Equus caballus ABLIM1, actin binding LIM protein 1 [ENSECAP00000021957]

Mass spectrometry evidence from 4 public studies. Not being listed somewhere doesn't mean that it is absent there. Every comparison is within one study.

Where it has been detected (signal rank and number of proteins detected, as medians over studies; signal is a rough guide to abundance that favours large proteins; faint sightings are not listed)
- right ventricle; no. 1300 of 4600 (1 study)
- superficial digital flexor tendon; no. 1400 of 4600 (1 study)
- deep digital flexor tendon; no. 1400 of 3900 (1 study)
- left ventricle; no. 1400 of 3600 (2 studies, 1200 to 1600)
- common digital extensor tendon; no. 1400 of 3800 (1 study)
- left atrium; no. 1400 of 3100 (3 studies, 1200 to 1600)
- right atrium; no. 1600 of 3900 (2 studies, 1500 to 1700)